Small ribosomal subunit protein uS9c (RPS9), Arabidopsis thaliana

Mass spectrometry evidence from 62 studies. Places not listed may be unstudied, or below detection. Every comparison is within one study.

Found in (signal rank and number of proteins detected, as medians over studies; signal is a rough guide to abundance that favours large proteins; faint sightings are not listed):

• whole plant: rank 380 of 4600 (5 studies, 110 to 1000)
• shoot: rank 490 of 4400 (5 studies, 320 to 1200)
• rosette: rank 460 of 3100 (4 studies, 340 to 760)
• seedling: rank 520 of 3800 (18 studies, middle half 350 to 1000)
• seedling (Arabidopsis thaliana with Actinacidiphila cocklensis): rank 420 of 2400 (1 study)
• seedling (Arabidopsis thaliana with Actinacidiphila bryophytorum): rank 440 of 2400 (1 study)
• leaf: rank 660 of 2500 (15 studies, middle half 450 to 890)
• seed: rank 1700 of 4600 (2 studies, 960 to 2400)
• leaf epidermis (Arabidopsis thaliana with Fusarium graminearum): rank 1800 of 3600 (1 study)
• leaf epidermis: rank 2400 of 3700 (1 study)

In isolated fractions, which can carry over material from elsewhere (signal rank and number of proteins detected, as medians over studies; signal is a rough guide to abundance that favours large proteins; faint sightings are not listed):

• leaf, thylakoid membranes: rank 240 of 1500 (2 studies, 180 to 300)
• chloroplasts: rank 470 of 3700 (1 study)
• leaf nuclei, nuclear extract: rank 320 of 1600 (1 study)
• leaf, membranes: rank 380 of 2000 (2 studies, 230 to 520)
• shoot, thylakoids: rank 530 of 2600 (1 study)
• seed, monosomes: rank 900 of 6300 (1 study)
• leaf, cell wall: rank 560 of 2300 (1 study)
• inflorescence, nuclei-enriched extract: rank 710 of 3200 (1 study)

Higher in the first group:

• leaves of 5-week-old Arabidopsis thaliana Col-0 plants | 8 h high light vs normal light | 1.9× (n=4)
• seeds of Arabidopsis thaliana Col-0 | 48 h vs 26 h after imbibition | 7.1× (n=3)
• seeds of Arabidopsis thaliana accession Col-0 | imbibed (48 h) vs freshly harvested seeds, polysomal fraction | 7.7× (n=3)
• seedlings of Arabidopsis thaliana Col-0 | clpc1 mutant vs wild type | 1.8× (n=3)
• whole seedlings of Arabidopsis thaliana Col-0 grown 3 days in the dark | 24 h white light vs 0 h (etiolated) | 3.9× (n=3)
• whole seedlings of Arabidopsis thaliana Col-0 grown 3 days in the dark | 48 h white light vs 0 h (etiolated) | 3.6× (n=3)
• whole seedlings of Arabidopsis thaliana Col-0 grown 3 days in the dark | 72 h white light vs 0 h (etiolated) | 4.7× (n=3)
• whole seedlings of Arabidopsis thaliana Col-0 grown 3 days in the dark | 96 h white light vs 0 h (etiolated) | 6.5× (n=3)
• Arabidopsis thaliana cell suspension cultures | light-grown vs dark-grown | 2.1× (n=4)

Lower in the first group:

• rosette leaves of hydroponically grown Arabidopsis thaliana Col-0 plants | simultaneous copper and iron deficiency vs control | 1.8× (n=4)
• seeds of Arabidopsis thaliana accession Cvi-0 vs seeds of Arabidopsis thaliana accession Col-0 | Cvi-0 vs Col-0, imbibed seeds, polysomal fraction | 4.9× (n=3)
• 3-day-old Arabidopsis thaliana seedlings | bpg2-2 mutant vs wild type | 4× (n=3)
• 3-day-old Arabidopsis thaliana seedlings | heterozygous uS10c deletion vs wild type | 1.7× (n=3)
• 3-day-old Arabidopsis thaliana seedlings | bpg2 mutant with heterozygous uS10c deletion vs wild type | 9.8× (n=3)
• seedlings of Arabidopsis thaliana Col-0 | 150 mM NaCl for 2 days vs untreated, in Col-0 | 2.6× (n=3)
• seedlings of Arabidopsis thaliana bes1-D mutant | 150 mM NaCl for 2 days vs untreated, in bes1-D | 2.5× (n=3)
• rof1 rof2 double mutant Arabidopsis thaliana seedlings vs wild-type Arabidopsis thaliana seedlings | rof1 rof2 double mutant vs wild type, both at 22 °C | 2.1× (n=3)
• 6-day-old Arabidopsis thaliana Col-0 seedlings | lincomycin vs untreated, in Col-0 | 98× (n=3)
• whole Arabidopsis thaliana plants | var1-1 mutant vs wild type, under cold stress at 12 °C | 2.6× (n=3)
• Arabidopsis thaliana Col-0 plants | nitrogen starvation vs control with nitrogen | 2.4× (n=4)
• Arabidopsis thaliana plants | nitrogen starvation vs control with nitrogen, in atg5 knockout | 4.9× (n=4)
• Arabidopsis thaliana plants | nitrogen starvation vs control with nitrogen, in atg7 knockout | 5.4× (n=4)
• Arabidopsis thaliana plants | nitrogen starvation vs control with nitrogen, in atg8 nine-gene mutant | 3.4× (n=4)

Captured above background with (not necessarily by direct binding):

• pull-downs from leaves of four-week-old Arabidopsis thaliana plants 24 h after spraying with 0.5 mM salicylic acid | K48-linked tetraubiquitin pull-down vs monoubiquitin | 2.3× (n=3)
• anti-GFP pull-downs from leaves of adult Arabidopsis thaliana plants inoculated with Pseudomonas syringae pv. tomato DC3000 hrcC- | YFP-RH3 pull-down vs untransformed control, Pst DC3000 hrcC- inoculated | 7.2× (n=3)
• anti-GFP pull-downs from leaves of adult Arabidopsis thaliana plants inoculated with Pseudomonas syringae pv. tomato DC3000 (HopZ1a) | YFP-RH3 pull-down vs untransformed control, Pst DC3000 (HopZ1a) inoculated | 7.1× (n=3)